# Homo sapiens TRIML2 (Probable E3 ubiquitin-protein ligase TRIML2)

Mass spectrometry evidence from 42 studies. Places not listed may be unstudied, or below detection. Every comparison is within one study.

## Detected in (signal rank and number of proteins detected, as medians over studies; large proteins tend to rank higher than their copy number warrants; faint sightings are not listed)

  trophectoderm-like cells  rank 2500 of 8600 (1 study)
  lung microvascular endothelial cells  rank 2300 of 4600 (1 study)
  colorectal cancer organoids  rank 2900 of 6400 (1 study)
  EA.hy926 cells  rank 3300 of 7900 (2 studies, 2900 to 3600)
  naive pluripotent stem cells  rank 2600 of 4300 (1 study)
  HUVEC-CS cells  rank 3200 of 5900 (1 study)
  LPS141 cells  rank 4100 of 8200 (1 study)
  induced pluripotent stem cells  rank 4400 of 7900 (8 studies, middle half 3700 to 4700)
  embryonic stem cells  rank 4200 of 7200 (3 studies, 3500 to 4600)
  A549 cells  rank 4500 of 8000 (4 studies, 3400 to 5100)
  LM2 cells  rank 4300 of 7400 (1 study)
  HT-1080 cells  rank 4500 of 6900 (2 studies, 3200 to 5900)
  A549 cells (Homo sapiens with Simian adenovirus Y25 with Severe acute respiratory syndrome coronavirus 2)  rank 4400 of 6400 (1 study)
  U2OS cells  rank 5600 of 8700 (1 study)
  foreskin fibroblasts  rank 5700 of 8800 (1 study)
  embryoid bodies  rank 5900 of 9500 (1 study)
  1321N1 cells  rank 6500 of 11000 (1 study)
  iPSC-derived cardiomyocytes  rank 7200 of 11000 (1 study)

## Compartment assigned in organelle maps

  nucleus  NCI-H1568 cells

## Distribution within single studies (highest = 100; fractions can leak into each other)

  embryonic stem cells 100, embryoid bodies 37, foreskin fibroblasts 28
  embryoid bodies 100, embryonic stem cells 92, foreskin fibroblasts 28
  LPS141 cells 100, A431 cells 25

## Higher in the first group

  cisplatin vs dimethylformamide vehicle, in human A549 lung carcinoma cells: 2x (n=5)
  covalent PIN1 inhibitor CL41 vs DMSO, in cultured human cells: 1.6x (n=2)
  covalent PIN1 inhibitor CL71 vs DMSO, in cultured human cells: 1.6x (n=2)
  covalent PIN1 inhibitor CL74 vs DMSO, in cultured human cells: 1.8x (n=2)
  Torin plus ATR inhibitor vs Torin alone, in cultured human cells (FamC set): 1.8x (n=4)
  BRG1 knockout after 8 months vs early time point, in human HCT116 colorectal cancer cells: 1.5x (n=2)
  passage 0 vs day 17 of differentiation, in human induced pluripotent stem cells differentiated into keratinocytes in culture: 2.4x (n=5)
  ATG9A knockout vs sgGAL4 control, in human OVCAR-8 ovarian cancer cells: 1.7x (n=3)
  Nutlin-3a (24 h) vs DMSO, in parental cells, in human U2OS osteosarcoma cells: 3.3x (n=10)
  Nutlin-3a (24 h) vs DMSO, in RFX7 knock-out cells, in human U2OS osteosarcoma cells: 3.3x (n=10)

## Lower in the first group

  embryoid body differentiation vs undifferentiated stem cells, in embryoid bodies differentiated from human H9 embryonic stem cells vs human H9 embryonic stem cells: 2.7x (n=3)
  induced hepatocytes vs iPSCs, both control, in induced hepatocytes differentiated from human iPSCs in culture vs human induced pluripotent stem cells: 1.7x (n=5)
  Ngn2-induced neurons (18 days) vs hiPSCs, in human hiPSC-derived Ngn2-induced neurons vs human hiPSCs: 9.1x (n=2)
  day 7 of neuronal induction vs undifferentiated iPSCs, in human iPSC-derived cells carrying doxycycline-inducible NGN2, cultured feeder-free: quantified only in iPSC (n=3)
  day 14 of neuronal induction vs undifferentiated iPSCs, in human iPSC-derived cells carrying doxycycline-inducible NGN2, cultured feeder-free: quantified only in iPSC (n=3)
  day 17 of differentiation vs day 0, in human induced pluripotent stem cells differentiated into keratinocytes in culture: 3.9x (n=5)
  day 3 of neuronal differentiation vs undifferentiated iPSCs, in human KOLF2.1J iPSCs differentiated into neurons in culture: 16x (n=5)
  day 7 of neuronal differentiation vs undifferentiated iPSCs, in human KOLF2.1J iPSCs differentiated into neurons in culture: quantified only in day 0 (n=5)
  day 10 of neuronal differentiation vs undifferentiated iPSCs, in human KOLF2.1J iPSCs differentiated into neurons in culture: quantified only in day 0 (n=5)
  day 14 of neuronal differentiation vs undifferentiated iPSCs, in human KOLF2.1J iPSCs differentiated into neurons in culture: quantified only in day 0 (n=5)
  day 21 of neuronal differentiation vs undifferentiated iPSCs, in human KOLF2.1J iPSCs differentiated into neurons in culture: quantified only in day 0 (n=5)
  day 4 of differentiation vs day 0 iPSCs, in human Ff-I01 iPSCs differentiated into hepatocyte-like cells in 2D culture: 2.1x (n=2)
  5 uM brequinar (24 h) vs DMSO, in human PaTu-8988T pancreatic cancer cells: 1.4x (n=3)
  4 days vs 0 min of differentiation, in human pluripotent stem cells differentiating into cerebral organoids: 2.1x (n=4)
  8 days vs 0 min of differentiation, in human pluripotent stem cells differentiating into cerebral organoids: 2.8x (n=4)
  2% DMSO vs N2B27 medium without DMSO, in human naive pluripotent stem cells differentiated in 2D culture toward trophectoderm: 2.2x

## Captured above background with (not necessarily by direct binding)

  base-edited endogenous p53-BirA* fusion vs uncut T2A-BirA* cells (no guide RNA), in streptavidin pull-downs from human HCT116 cells: 2.9x (n=3)
  G3BP1-APEX vs NES-APEX pull-down, both with DMSO and arsenate stress, in streptavidin pull-downs of APEX-biotinylated proteins from tetracycline-induced human U2OS cells under sodium arsenate stress: quantified only in G3BP1-APEX DMSO (n=3)
  G3BP1-APEX vs NES-APEX pull-down, both with QUMA-1 and arsenate stress, in streptavidin pull-downs of APEX-biotinylated proteins from tetracycline-induced human U2OS cells under sodium arsenate stress: quantified only in G3BP1-APEX QUMA-1 (n=4)

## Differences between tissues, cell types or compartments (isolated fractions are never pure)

  foreskin fibroblasts vs H9 embryonic stem cells, in Homo sapiens: 3.6x lower (n=3)
  foreskin fibroblasts vs HS980 embryonic stem cells, in Homo sapiens: 3.3x lower (n=3)